# Mus musculus Histone acetyltransferase KAT2A (Kat2a)

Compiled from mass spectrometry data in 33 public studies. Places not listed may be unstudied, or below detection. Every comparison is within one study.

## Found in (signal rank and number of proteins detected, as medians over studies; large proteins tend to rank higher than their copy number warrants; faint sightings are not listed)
  IMG microglial cells; rank 730 of 8100 (1 study)
  bone marrow inflammatory monocytes; rank 2400 of 6700 (1 study)
  MEF cells; rank 2900 of 5100 (1 study)
  spermatogonia; rank 2800 of 4600 (1 study)
  embryo head; rank 3800 of 7400 (1 study)
  B cells; rank 3900 of 7000 (2 studies, 3400 to 4500)
  CD4+ T cells; rank 4000 of 7100 (2 studies, 3500 to 4500)
  LLC cells; rank 3600 of 5500 (1 study)
  E0771 cells; rank 3800 of 6000 (1 study)
  spinal cord macrophages; rank 4700 of 8400 (1 study)
  ML-1 cells; rank 4400 of 7100 (1 study)
  primary neurons; rank 5100 of 9200 (1 study)
  activated B cells; rank 4900 of 7800 (2 studies, 4800 to 4900)
  CD8+ T cells; rank 4600 of 6700 (1 study)
  striatum; rank 5200 of 8800 (1 study)
  T cells; rank 4900 of 7400 (1 study)
  hepatoma cells; rank 5300 of 8600 (1 study)
  microglia; rank 5400 of 8500 (2 studies, 4000 to 6800)
  embryonic fibroblasts; rank 5300 of 8000 (2 studies, 5100 to 5400)
  blood progenitor cells; rank 5400 of 8300 (1 study)
  cortical neurons; rank 5500 of 8600 (1 study)
  somites; rank 5400 of 7800 (1 study)

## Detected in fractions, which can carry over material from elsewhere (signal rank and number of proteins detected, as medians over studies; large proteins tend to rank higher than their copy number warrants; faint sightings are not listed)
  embryonic stem cells, chromatin; rank 1400 of 7900 (1 study)
  C2C12 cells, nucleus; rank 1700 of 5800 (1 study)

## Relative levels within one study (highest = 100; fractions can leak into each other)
  fractions of neural stem cells: nucleus 100, whole 35, cytosol 14

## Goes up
  mouse embryonic fibroblasts and early iPSC colonies during reprogramming with Yamanaka factors | CYLD-deficient vs wild-type, day 4 of reprogramming | 1.8-fold (n=3)
  mouse embryonic stem cell-derived gastruloids | 96 h vs 0 h | quantified only in 96 h (n=3)
  sorted male germ cells from mouse testis | zygotene vs leptotene spermatocytes | 1.6-fold (n=3)

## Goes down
  CD19+ B cells sorted from lymph nodes of adult C57BL/6 mice | LPS and IL-4 (24 h) vs naive | 1.5-fold (n=3)
  B cells purified from lymph nodes of adult C57BL/6 mice | anti-IgM (40 h) vs naive | 2.6-fold (n=3)

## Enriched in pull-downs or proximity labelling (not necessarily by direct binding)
  streptavidin pull-downs of TurboID-biotinylated proteins from mouse N2a neuroblastoma cells stably expressing TurboID, labelled with 50 µM biotin for 30 min | BIN1 isoform 1-TurboID vs cytosolic TurboID proximity labeling | 2.8-fold (n=3)

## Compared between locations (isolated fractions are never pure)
  mouse neural stem cells | nucleus vs whole cell input | 2.8-fold higher (n=4)
  mouse neural stem cells | nucleus vs cytosol | 6.9-fold higher (n=4)
  Mus musculus T-cell blasts | exosomes vs parental cell lysate | 13-fold higher (n=3)